== putative glycine cleavage system h protein lipoate-binding (A0A131Y0W7) in Ixodes ricinus ==

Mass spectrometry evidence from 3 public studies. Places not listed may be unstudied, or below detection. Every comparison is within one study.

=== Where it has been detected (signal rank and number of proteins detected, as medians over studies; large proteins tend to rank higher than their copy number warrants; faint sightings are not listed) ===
- midgut: no. 270 of 430 (3 studies, 2 to 290)

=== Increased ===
- midgut of adult female Ixodes ricinus ticks; 4 days after detachment vs unfed: 2.7x (n=3)
- midgut of adult female Ixodes ricinus ticks; 6 days after detachment vs unfed: 2.6x (n=3)
- midgut of adult female Ixodes ricinus ticks; 11 days after detachment vs unfed: 2.4x (n=3)